== TPBGL, Trophoblast glycoprotein-like in Homo sapiens [P0DKB5] ==

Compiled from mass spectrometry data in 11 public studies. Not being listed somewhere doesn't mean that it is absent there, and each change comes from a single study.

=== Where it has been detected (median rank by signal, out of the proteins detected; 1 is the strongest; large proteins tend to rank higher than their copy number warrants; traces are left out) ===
• iPSC-derived neural stem cells (Homo sapiens with Dengue virus); rank 930 of 1500 (1 study)
• iPSC-derived neural stem cells; rank 1000 of 1500 (1 study)
• iPSC-derived neural stem cells (Homo sapiens with Zika virus); rank 1000 of 1500 (1 study)
• NB1 cells; rank 3300 of 8300 (2 studies, 2600 to 3900)
• medulloblastoma; rank 3400 of 7200 (1 study)
• SK-N-BE(2) cells; rank 3800 of 7600 (1 study)
• COR-L24 cells; rank 4000 of 8500 (1 study)
• SK-N-BE(2)-C cells; rank 3300 of 4700 (1 study)
• iPSC-derived neurons; rank 4200 of 7600 (2 studies, 3500 to 4900)

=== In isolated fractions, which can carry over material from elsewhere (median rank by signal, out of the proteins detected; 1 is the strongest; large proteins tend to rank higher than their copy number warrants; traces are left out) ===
• SK-N-BE(2)-C cells, plasma membrane; rank 760 of 4900 (1 study)

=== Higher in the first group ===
• human iPSC-derived cells carrying doxycycline-inducible NGN2, cultured feeder-free | day 14 of neuronal induction vs undifferentiated iPSCs | quantified only in Day 14 neurons (n=3)
• human OMM2.5 uveal melanoma cells expressing Cas9 with a doxycycline-inducible CDS2 sgRNA | doxycycline-induced CDS2 knockout vs DMSO vehicle | 1.4-fold (n=3)

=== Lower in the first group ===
• human iPSC-derived (KOLF2.1J) neurons differentiated for 21 days | HSV-1 (MOI 0.1, 5 days) vs mock infection | 2-fold (n=3)
• human iPSC-derived (KOLF2.1J) neurons differentiated for 21 days | HSV-1 (MOI 1, 5 days) vs mock infection | 1.9-fold (n=3)
• human NB1 neuroblastoma cells | ALKAL2 with lorlatinib vs ALKAL2 alone, 24 h | 1.7-fold (n=2)